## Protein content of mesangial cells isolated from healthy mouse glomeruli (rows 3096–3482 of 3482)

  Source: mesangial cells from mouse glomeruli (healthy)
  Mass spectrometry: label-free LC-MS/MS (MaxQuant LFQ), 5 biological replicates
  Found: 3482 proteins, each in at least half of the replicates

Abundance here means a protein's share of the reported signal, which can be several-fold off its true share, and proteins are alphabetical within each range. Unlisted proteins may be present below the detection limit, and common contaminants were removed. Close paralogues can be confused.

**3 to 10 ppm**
gene	protein_id	protein_name
Aass	Q99K67	Alpha-aminoadipic semialdehyde synthase, mitochondrial
Abcc1	O35379	Multidrug resistance-associated protein 1
Abcc9	P70170	ATP-binding cassette sub-family C member 9
Abcd1	P48410	ATP-binding cassette sub-family D member 1
Abcf3	Q8K268	ATP-binding cassette sub-family F member 3
Abi2	P62484	Abl interactor 2
Abi3	Q8BYZ1	ABI gene family member 3
Ache	P21836	Acetylcholinesterase
Acyp2	P56375	Acylphosphatase-2
Aifm2	Q8BUE4	Ferroptosis suppressor protein 1
Ak4	Q9WUR9	Adenylate kinase 4, mitochondrial
Akap8l	Q9R0L7	A-kinase anchor protein 8-like
Alg13	Q9D8C3	UDP-N-acetylglucosamine transferase subunit ALG13
Alg14	Q9D081	UDP-N-acetylglucosamine transferase subunit ALG14
Anapc4	Q91W96	Anaphase-promoting complex subunit 4
Ankhd1	E9Q1M6	Ankyrin repeat and KH domain containing 1
Ankmy2	Q3TPE9	Ankyrin repeat and MYND domain-containing protein 2
Ankrd28	Q505D1	Serine/threonine-protein phosphatase 6 regulatory ankyrin repeat subunit A
Anks1a	P59672	Ankyrin repeat and SAM domain-containing protein 1A
Ap3s1	Q9DCR2	AP-3 complex subunit sigma-1
Apoe	P08226	Apolipoprotein E
Arap3	Q8R5G7	Arf-GAP with Rho-GAP domain, ANK repeat and PH domain-containing protein 3
Arhgap5	P97393	Rho GTPase-activating protein 5
Arl6	O88848	ADP-ribosylation factor-like protein 6
Armc8	Q9DBR3	Armadillo repeat-containing protein 8
Atg16l1	Q8C0J2	Autophagy-related protein 16-1
Atg7	Q9D906	Ubiquitin-like modifier-activating enzyme ATG7
Atox1	O08997	Copper transport protein ATOX1
Atp2b4	Q6Q477	Plasma membrane calcium-transporting ATPase 4
Atp5pf	P97450	ATP synthase peripheral stalk subunit F6, mitochondrial
Atp6v1f	Q9D1K2	V-type proton ATPase subunit F
B3gat3	P58158	Galactosylgalactosylxylosylprotein 3-beta-glucuronosyltransferase 3
Babam1	Q3UI43	BRISC and BRCA1-A complex member 1
Bax	Q07813	Apoptosis regulator BAX
Bcs1l	Q9CZP5	Mitochondrial chaperone BCS1
Bin1	O08539	Myc box-dependent-interacting protein 1
Bnip2	O54940	BCL2/adenovirus E1B 19 kDa protein-interacting protein 2
Bop1	P97452	Ribosome biogenesis protein BOP1
Bptf	A2A654	Bromodomain PHD finger transcription factor
Brd7	O88665	Bromodomain-containing protein 7
Bst2	Q8R2Q8	Bone marrow stromal antigen 2
C2cd2	E9Q3C1	C2 domain-containing protein 2
C2cd2l	Q80X80	Phospholipid transfer protein C2CD2L
Calcrl	Q9R1W5	Calcitonin gene-related peptide type 1 receptor
Casp3	P70677	Caspase-3
Ccdc12	A0A0G2JFK6	Coiled-coil domain containing 12
Ccdc141	E9Q8Q6	Coiled-coil domain-containing protein 141
Ccdc91	Q9D8L5	Coiled-coil domain-containing protein 91
Cd36	Q08857	Platelet glycoprotein 4
Cdc40	Q9DC48	Pre-mRNA-processing factor 17
Cdh16	O88338	Cadherin-16
Cemip2	Q5FWI3	Cell surface hyaluronidase
Ces2c	Q91WG0	Acylcarnitine hydrolase
Cfdp1	O88271	Craniofacial development protein 1
Champ1	Q8K327	Chromosome alignment-maintaining phosphoprotein 1
Chd1	P40201	Chromodomain-helicase-DNA-binding protein 1
Clic3	Q9D7P7	Chloride intracellular channel protein 3
Cluh	Q5SW19	Clustered mitochondria protein homolog
Clybl	Q8R4N0	Citramalyl-CoA lyase, mitochondrial
Cmbl	Q8R1G2	Carboxymethylenebutenolidase homolog
Cmss1	Q9CZT6	Protein CMSS1
Cnot3	Q8K0V4	CCR4-NOT transcription complex subunit 3
Cnot9	Q9JKY0	CCR4-NOT transcription complex subunit 9
Cnp	P16330	2',3'-cyclic-nucleotide 3'-phosphodiesterase
Commd10	Q8JZY2	COMM domain-containing protein 10
Copz2	Q9JHH9	Coatomer subunit zeta-2
Cpped1	Q8BFS6	Serine/threonine-protein phosphatase CPPED1
Cpsf4	Q8BQZ5	Cleavage and polyadenylation specificity factor subunit 4
Cracr2b	Q80ZJ8	EF-hand calcium-binding domain-containing protein 4A
Ctc1	Q5SUQ9	CST complex subunit CTC1
Ctdspl	P58465	CTD small phosphatase-like protein
Cuedc1	Q8R3V6	CUE domain-containing protein 1
Cutc	Q9D8X1	Copper homeostasis protein cutC homolog
Cxxc1	Q9CWW7	CXXC-type zinc finger protein 1
D2hgdh	Q8CIM3	D-2-hydroxyglutarate dehydrogenase, mitochondrial
Dap3	Q9ER88	Small ribosomal subunit protein mS29
Dbi	P31786	Acyl-CoA-binding protein
Dcun1d1	Q9QZ73	DCN1-like protein 1
Ddrgk1	Q80WW9	DDRGK domain-containing protein 1
Ddx27	Q921N6	Probable ATP-dependent RNA helicase DDX27
Dennd5a	Q6PAL8	DENN domain-containing protein 5A
Dhx16	G3X8X0	Pre-mRNA-splicing factor ATP-dependent RNA helicase DHX16
Dhx36	Q8VHK9	ATP-dependent DNA/RNA helicase DHX36
Dnajb6	O54946	DnaJ homolog subfamily B member 6
Dnajc1	Q61712	DnaJ homolog subfamily C member 1
Dnmt3a	O88508	DNA (cytosine-5)-methyltransferase 3A
Dnttip2	Q8R2M2	Deoxynucleotidyltransferase terminal-interacting protein 2
Dock5	B2RY04	Dedicator of cytokinesis protein 5
Dock9	E9QMR2	Dedicator of cytokinesis 9
Dpp8	Q80YA7	Dipeptidyl peptidase 8
Dpp9	Q8BVG4	Dipeptidyl peptidase 9
Dtx3l	Q3UIR3	E3 ubiquitin-protein ligase DTX3L
Dtymk	P97930	Thymidylate kinase
Dynlt3	P56387	Dynein light chain Tctex-type 3
Ei24	Q61070	Etoposide-induced protein 2.4
Eif2b2	Q99LD9	Translation initiation factor eIF2B subunit beta
Eif2b3	B1AUN3	Translation initiation factor eIF2B subunit gamma
Eif2s3y	Q9Z0N2	Eukaryotic translation initiation factor 2 subunit 3, Y-linked
Elac2	Q80Y81	Zinc phosphodiesterase ELAC protein 2
Eloa	Q8CB77	Elongin-A
Elp2	Q91WG4	Elongator complex protein 2
Elp3	Q9CZX0	Elongator complex protein 3
Engase	Q8BX80	Cytosolic endo-beta-N-acetylglucosaminidase
Ep300	B2RWS6	Histone acetyltransferase p300
Epm2aip1	Q8VEH5	EPM2A-interacting protein 1
Espn	Q9ET47	Espin
Exosc10	P56960	Exosome complex component 10
Exosc9	Q9JHI7	Exosome complex component RRP45
Fadd	Q61160	FAS-associated death domain protein
Faf1	P54731	FAS-associated factor 1
Fam107b	Q3TGF2	Protein FAM107B
Fam136a	Q9CR98	Protein FAM136A
Fam91a1	Q3UVG3	Protein FAM91A1
Fam98a	Q3TJZ6	Protein FAM98A
Far1	Q922J9	Fatty acyl-CoA reductase 1
Fgd6	Q69ZL1	FYVE, RhoGEF and PH domain-containing protein 6
Fut8	Q9WTS2	Alpha-(1,6)-fucosyltransferase
Galc	P54818	Galactocerebrosidase
Gatd1	Q8BFQ8	Glutamine amidotransferase-like class 1 domain-containing protein 1
Gdpd1	Q9CRY7	Lysophospholipase D GDPD1
Gfus	P23591	GDP-L-fucose synthase
Ggt1	Q60928	Glutathione hydrolase 1 proenzyme
Ghdc	Q99J23	GH3 domain-containing protein
Gja4	P28235	Gap junction alpha-4 protein
Gk	Q64516	Glycerol kinase
Gle1	Q8R322	mRNA export factor GLE1
Gna12	P27600	Guanine nucleotide-binding protein subunit alpha-12
Gnb4	P29387	Guanine nucleotide-binding protein subunit beta-4
Gnpda1	O88958	Glucosamine-6-phosphate deaminase 1
Gnpda2	Q9CRC9	Glucosamine-6-phosphate deaminase 2
Gpr107	Q8BUV8	Protein GPR107
Grap	Q9CX99	GRB2-related adapter protein
Gtf2f2	Q8R0A0	General transcription factor IIF subunit 2
Gtf3c5	Q8R2T8	General transcription factor 3C polypeptide 5
Hmbox1	Q8BJA3	Homeobox-containing protein 1
Hmg20a	Q9DC33	High mobility group protein 20A
Hpf1	Q8CFE2	Histone PARylation factor 1
Hspa2	P17156	Heat shock-related 70 kDa protein 2
Hspb1	P14602	Heat shock protein beta-1
Hyi	Q8R1F5	Putative hydroxypyruvate isomerase
Ifi35	Q9D8C4	Interferon-induced 35 kDa protein homolog
Igbp1	Q61249	Immunoglobulin-binding protein 1
Ikbip	Q9DBZ1	Inhibitor of nuclear factor kappa-B kinase-interacting protein
Ikbkg	O88522	NF-kappa-B essential modulator
Impact	O55091	Protein IMPACT
Inpp5k	Q8C5L6	Inositol polyphosphate 5-phosphatase K
Ints2	Q80UK8	Integrator complex subunit 2
Ints9	Q8K114	Integrator complex subunit 9
Isg20l2	Q3U1G5	Interferon-stimulated 20 kDa exonuclease-like 2
Itga5	P11688	Integrin alpha-5
Itm2c	Q91VK4	Integral membrane protein 2C
Itpr2	Q9Z329	Inositol 1,4,5-trisphosphate-gated calcium channel ITPR2
Itprip	Q3TNL8	Inositol 1,4,5-trisphosphate receptor-interacting protein
Kat6a	Q8BZ21	Histone acetyltransferase KAT6A
Kat8	Q9D1P2	Histone acetyltransferase KAT8
Kiaa2013	Q91X21	Uncharacterized protein KIAA2013
Klc4	Q9DBS5	Kinesin light chain 4
Letmd1	Q924L1	LETM1 domain-containing protein 1
Lifr	P42703	Leukemia inhibitory factor receptor
Lipa	Q9Z0M5	Lysosomal acid lipase/cholesteryl ester hydrolase
Lrrc1	Q80VQ1	Leucine-rich repeat-containing protein 1
Lsm6	P62313	U6 snRNA-associated Sm-like protein LSm6
Lypla2	Q9WTL7	Acyl-protein thioesterase 2
Lyrm4	Q8K215	LYR motif-containing protein 4
Maip1	Q8BHE8	m-AAA protease-interacting protein 1, mitochondrial
Man1b1	A2AJ15	Endoplasmic reticulum mannosyl-oligosaccharide 1,2-alpha-mannosidase
Maob	Q8BW75	Amine oxidase [flavin-containing] B
Map4k5	Q8BPM2	Mitogen-activated protein kinase kinase kinase kinase 5
Mbd1	Q9Z2E2	Methyl-CpG-binding domain protein 1
Mblac2	Q8BL86	Acyl-coenzyme A thioesterase MBLAC2
Mepce	Q8K3A9	7SK snRNA methylphosphate capping enzyme
Micu1	Q8VCX5	Calcium uptake protein 1, mitochondrial
Mios	Q8VE19	GATOR2 complex protein MIOS
Mlycd	Q99J39	Malonyl-CoA decarboxylase, mitochondrial
Mmaa	Q8C7H1	Methylmalonic aciduria type A homolog, mitochondrial
Morc3	F7BJB9	MORC family CW-type zinc finger protein 3
Mospd2	Q9CWP6	Motile sperm domain-containing protein 2
Mpdz	Q8VBX6	Multiple PDZ domain protein
Mpv17	P19258	Mitochondrial inner membrane protein Mpv17
Mras	O08989	Ras-related protein M-Ras
Mre11	Q61216	Double-strand break repair protein MRE11
Mrpl19	Q9D338	Large ribosomal subunit protein bL19m
Mrpl48	Q8JZS9	Large ribosomal subunit protein mL48
Mrps26	Q80ZS3	Small ribosomal subunit protein mS26
Mrps31	Q61733	Small ribosomal subunit protein mS31
Mrps35	Q8BJZ4	Small ribosomal subunit protein mS35
Mrps6	P58064	Small ribosomal subunit protein bS6m
Msh2	P43247	DNA mismatch repair protein Msh2
Mtmr6	Q8VE11	Phosphatidylinositol-3,5-bisphosphate 3-phosphatase MTMR6
Mtmr9	Q9Z2D0	Myotubularin-related protein 9
Mtnd4	P03911	NADH-ubiquinone oxidoreductase chain 4
Mxra7	Q9CZH7	Matrix-remodeling-associated protein 7
Myct1	Q8R411	Myc target protein 1
Naglu	O88325	Alpha-N-acetylglucosaminidase
Ncald	Q91X97	Neurocalcin-delta
Ndufab1	Q9CR21	Acyl carrier protein, mitochondrial
Ndufaf1	Q9CWX2	Complex I intermediate-associated protein 30, mitochondrial
Ndufaf2	Q59J78	NADH dehydrogenase [ubiquinone] 1 alpha subcomplex assembly factor 2
Nelfcd	Q922L6	Negative elongation factor D
Nln	Q91YP2	Neurolysin, mitochondrial
Noc2l	Q9WV70	Nucleolar complex protein 2 homolog
Nop16	Q9CPT5	Nucleolar protein 16
Nop9	Q8BMC4	Nucleolar protein 9
Nosip	Q9D6T0	Nitric oxide synthase-interacting protein
Npc2	Q9Z0J0	NPC intracellular cholesterol transporter 2
Nt5c3a	Q9D020	Cytosolic 5'-nucleotidase 3A
Nucb2	P81117	Nucleobindin-2
Nudt16	Q6P3D0	U8 snoRNA-decapping enzyme
Nudt19	P11930	Acyl-coenzyme A diphosphatase NUDT19
Nup35	Q8R4R6	Nucleoporin NUP35
Nup43	P59235	Nucleoporin Nup43
Oard1	Q8R5F3	ADP-ribose glycohydrolase OARD1
Oas1a	P11928	2'-5'-oligoadenylate synthase 1A
Odf2	A3KGV1	Outer dense fiber protein 2
Otud7b	B2RUR8	OTU domain-containing protein 7B
Parp4	E9PYK3	Protein mono-ADP-ribosyltransferase PARP4
Pbdc1	Q9D0B6	Protein PBDC1
Pde6d	O55057	Retinal rod rhodopsin-sensitive cGMP 3',5'-cyclic phosphodiesterase subunit delta
Pde8a	O88502	High affinity cAMP-specific and IBMX-insensitive 3',5'-cyclic phosphodiesterase 8A
Pdk2	Q9JK42	[Pyruvate dehydrogenase (acetyl-transferring)] kinase isozyme 2, mitochondrial
Pes1	Q9EQ61	Pescadillo homolog
Pex11b	Q9Z210	Peroxisomal membrane protein 11B
Pex14	Q9R0A0	Peroxisomal membrane protein PEX14
Phax	Q9JJT9	Phosphorylated adapter RNA export protein
Pigk	Q9CXY9	GPI-anchor transamidase
Pik3c3	Q6PF93	Phosphatidylinositol 3-kinase catalytic subunit type 3
Pin4	Q9CWW6	Peptidyl-prolyl cis-trans isomerase NIMA-interacting 4
Pitpnm1	O35954	Membrane-associated phosphatidylinositol transfer protein 1
Pla2g15	Q8VEB4	Lysosomal phospholipase A and acyltransferase
Plbd2	Q3TCN2	Putative phospholipase B-like 2
Plcb1	Q9Z1B3	1-phosphatidylinositol 4,5-bisphosphate phosphodiesterase beta-1
Plxdc2	Q9DC11	Plexin domain-containing protein 2
Pnisr	A2AJT4	Arginine/serine-rich protein PNISR
Poglut2	Q9JHP7	Protein O-glucosyltransferase 2
Ppie	Q9QZH3	Peptidyl-prolyl cis-trans isomerase E
Ppp1r11	Q8K1L5	E3 ubiquitin-protein ligase PPP1R11
Ppp3r1	Q63810	Calcineurin subunit B type 1
Prkar2b	P31324	cAMP-dependent protein kinase type II-beta regulatory subunit
Prpsap2	Q8R574	Phosphoribosyl pyrophosphate synthase-associated protein 2
Prxl2a	Q9CYH2	Peroxiredoxin-like 2A
Ptprd	Q64487	Receptor-type tyrosine-protein phosphatase delta
Ptprk	P35822	Receptor-type tyrosine-protein phosphatase kappa
Q8VE95	Q8VE95	UPF0598 protein C8orf82 homolog
Rab33b	O35963	Ras-related protein Rab-33B
Rab4a	P56371	Ras-related protein Rab-4A
Rabggta	Q9JHK4	Geranylgeranyl transferase type-2 subunit alpha
Rbck1	Q9WUB0	RanBP-type and C3HC4-type zinc finger-containing protein 1
Rbm7	Q9CQT2	RNA-binding protein 7
Rbpms	Q9WVB0	RNA-binding protein with multiple splicing
Rbsn	Q80Y56	Rabenosyn-5
Rcor1	Q8CFE3	REST corepressor 1
Rdh13	Q8CEE7	Retinol dehydrogenase 13
Rdh16f1	E9Q9P8	RDH16 family member 1
Rfc2	Q9WUK4	Replication factor C subunit 2
Rfc3	Q8R323	Replication factor C subunit 3
Rfk	Q8CFV9	Riboflavin kinase
Rhoc	Q62159	Rho-related GTP-binding protein RhoC
Rhpn2	Q8BWR8	Rhophilin-2
Ric8a	Q3TIR3	Chaperone Ric-8A
Rilpl1	Q9JJC6	RILP-like protein 1
Rit1	P70426	GTP-binding protein Rit1
Rpf2	Q9JJ80	Ribosome production factor 2 homolog
Rpl7l1	Q9D8M4	Large ribosomal subunit protein uL30-like 1
Rsrc1	Q9DBU6	Serine/Arginine-related protein 53
Sacs	Q9JLC8	Sacsin
Sap30l	Q5SQF8	Histone deacetylase complex subunit SAP30L
Sbno1	Q689Z5	Protein strawberry notch homolog 1
Scamp4	Q9JKV5	Secretory carrier-associated membrane protein 4
Scrn3	Q3TMH2	Secernin-3
Sec24d	Q6NXL1	SEC24 homolog D, COPII coat complex component
Serpina1c/Serpina1a	Q00896	Alpha-1-antitrypsin 1-3
Serpinb6b	O08804	NK13
Sf3b5	Q923D4	Splicing factor 3B subunit 5
Shc1	P98083	SHC-transforming protein 1
Sirpa	P97797	Tyrosine-protein phosphatase non-receptor type substrate 1
Sirt5	Q8K2C6	NAD-dependent protein deacylase sirtuin-5, mitochondrial
Slc25a32	Q8BMG8	Solute carrier family 25 member 32
Slc30a5	Q8R4H9	Proton-coupled zinc antiporter SLC30A5
Slc35e1	Q8CD26	Solute carrier family 35 member E1
Slc38a10	Q5I012	Solute carrier family 38 member 10
Snap47	Q8R570	Synaptosomal-associated protein 47
Snrpe	P62305	Small nuclear ribonucleoprotein E
Snx4	Q91YJ2	Sorting nexin-4
Sos2	Q02384	Son of sevenless homolog 2
Sp110	Q8BVK9	Sp110 nuclear body protein
Spart	Q8R1X6	Spartin
Spns1	Q8R0G7	Protein spinster homolog 1
Spryd4	Q91WK1	SPRY domain-containing protein 4
Spryd7	Q3TFQ1	SPRY domain-containing protein 7
Srm	Q64674	Spermidine synthase
Stambp	Q9CQ26	STAM-binding protein
Stat2	Q9WVL2	Signal transducer and activator of transcription 2
Stim2	P83093	Stromal interaction molecule 2
Stn1	Q8K2X3	CST complex subunit STN1
Stx11	Q9D3G5	Syntaxin-11
Taco1	Q8K0Z7	Translational activator of cytochrome c oxidase 1
Taok2	Q6ZQ29	Serine/threonine-protein kinase TAO2
Tax1bp1	Q3UKC1	Tax1-binding protein 1 homolog
Tbc1d10b	Q8BHL3	TBC1 domain family member 10B
Tbcd	Q8BYA0	Tubulin-specific chaperone D
Tek	Q02858	Angiopoietin-1 receptor
Terf2	O35144	Telomeric repeat-binding factor 2
Tgfbi	P82198	Transforming growth factor-beta-induced protein ig-h3
Tgfbrap1	Q3UR70	Transforming growth factor-beta receptor-associated protein 1
Them6	Q80ZW2	Protein THEM6
Thoc7	Q7TMY4	THO complex subunit 7 homolog
Tmed3	Q78IS1	Transmembrane emp24 domain-containing protein 3
Tmem106b	Q80X71	Transmembrane protein 106B
Tmem209	Q8BRG8	Transmembrane protein 209
Tnfaip8	Q921Z5	Tumor necrosis factor alpha-induced protein 8
Tomm34	Q9CYG7	Mitochondrial import receptor subunit TOM34
Tor3a	Q9ER38	Torsin-3A
Tp53bp2	Q8CG79	Apoptosis-stimulating of p53 protein 2
Tppp3	Q9CRB6	Tubulin polymerization-promoting protein family member 3
Tradd	Q3U0V2	Tumor necrosis factor receptor type 1-associated DEATH domain protein
Trappc1	Q5NCF2	Trafficking protein particle complex subunit 1
Trappc10	Q3TLI0	Trafficking protein particle complex subunit 10
Trappc4	Q9ES56	Trafficking protein particle complex subunit 4
Trappc5	Q9CQA1	Trafficking protein particle complex subunit 5
Trpm4	Q7TN37	Transient receptor potential cation channel subfamily M member 4
Tspan14	Q8QZY6	Tetraspanin-14
Tspan5	P62080	Tetraspanin-5
Tspan8	Q8R3G9	Tetraspanin-8
Tubb6	Q922F4	Tubulin beta-6 chain
Ube3c	Q80U95	Ubiquitin-protein ligase E3C
Ubr3	Q5U430	E3 ubiquitin-protein ligase UBR3
Uckl1	Q91YL3	Uridine-cytidine kinase-like 1
Unc5b	Q8K1S3	Netrin receptor UNC5B
Unk	Q8BL48	RING finger protein unkempt homolog
Uprt	B1AVZ0	Uracil phosphoribosyltransferase homolog
Vav2	Q60992	Guanine nucleotide exchange factor VAV2
Vbp1	P61759	Prefoldin subunit 3
Vipas39	Q8BGQ1	Spermatogenesis-defective protein 39 homolog
Vps28	Q9D1C8	Vacuolar protein sorting-associated protein 28 homolog
Vps51	Q3UVL4	Vacuolar protein sorting-associated protein 51 homolog
Vta1	Q9CR26	Vacuolar protein sorting-associated protein VTA1 homolog
Wdr44	Q6NVE8	WD repeat-containing protein 44
Wnk1	P83741	Serine/threonine-protein kinase WNK1
Wt1	P22561	Wilms tumor protein homolog
Wtap	Q9ER69	Pre-mRNA-splicing regulator WTAP
Xpo4	Q9ESJ0	Exportin-4
Xrcc5	P27641	X-ray repair cross-complementing protein 5
Yipf3	Q3UDR8	Protein YIPF3
Yipf4	Q8C407	Protein YIPF4
Ythdf1	P59326	YTH domain-containing family protein 1
Zcchc8	Q9CYA6	Zinc finger CCHC domain-containing protein 8
Zfp91	Q62511	E3 ubiquitin-protein ligase ZFP91
Zfx	P17012	Zinc finger X-chromosomal protein
Zmat4	Q8BZ94	Zinc finger matrin-type protein 4
Znf280c	Q6P3Y5	Zinc finger protein 280C
Zzef1	Q5SSH7	Zinc finger ZZ-type and EF-hand domain-containing protein 1

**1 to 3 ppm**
gene	accession	name
Aatf	Q9JKX4	Protein AATF
Cdk7	Q03147	Cyclin-dependent kinase 7
Cgnl1	Q6AW69	Cingulin-like protein 1
Echdc1	Q9D9V3	Ethylmalonyl-CoA decarboxylase
Eogt	Q8BYW9	EGF domain-specific O-linked N-acetylglucosamine transferase
Extl3	Q9WVL6	Exostosin-like 3
Fam20b	Q8VCS3	Glycosaminoglycan xylosylkinase
Fer	P70451	Tyrosine-protein kinase Fer
Fhip2a	Q8CDM8	FHF complex subunit HOOK interacting protein 2A
Fto	Q8BGW1	Alpha-ketoglutarate-dependent dioxygenase FTO
Fundc1	Q9DB70	FUN14 domain-containing protein 1
Gba2	Q69ZF3	Non-lysosomal glucosylceramidase
Gfpt1	P47856	Glutamine--fructose-6-phosphate aminotransferase [isomerizing] 1
Gpc3	Q8CFZ4	Glypican-3
Grwd1	Q810D6	Glutamate-rich WD repeat-containing protein 1
Ints10	Q8K2A7	Integrator complex subunit 10
Kalrn	A2CG49	Kalirin
Lig3	P97386	DNA ligase 3
Marveld1	Q7TQJ1	MARVEL domain-containing protein 1
Mlkl	Q9D2Y4	Mixed lineage kinase domain-like protein
Mrpl44	Q9CY73	Large ribosomal subunit protein mL44
Nr2c2	P49117	Nuclear receptor subfamily 2 group C member 2
Pcm1	Q9R0L6	Pericentriolar material 1 protein
Polr2j	O08740	DNA-directed RNA polymerase II subunit RPB11
Prorsd1	Q9D820	Prolyl-tRNA synthetase associated domain-containing protein 1
Rab3d	P35276	Ras-related protein Rab-3D
Rell1	Q8K2J7	RELT-like protein 1
Rrm2b	Q6PEE3	Ribonucleoside-diphosphate reductase subunit M2 B
Sdhd	Q9CXV1	Succinate dehydrogenase [ubiquinone] cytochrome b small subunit, mitochondrial
Slc2a1	P17809	Solute carrier family 2, facilitated glucose transporter member 1
Slc37a4	Q9D1F9	Solute carrier family 37 (Glucose-6-phosphate transporter), member 4
Srp19	Q9D7A6	Signal recognition particle 19 kDa protein
Stx5	Q8K1E0	Syntaxin-5
Tagln	P37804	Transgelin
Ube2r2	Q6ZWZ2	Ubiquitin-conjugating enzyme E2 R2
Zmym3	Q9JLM4	Zinc finger MYM-type protein 3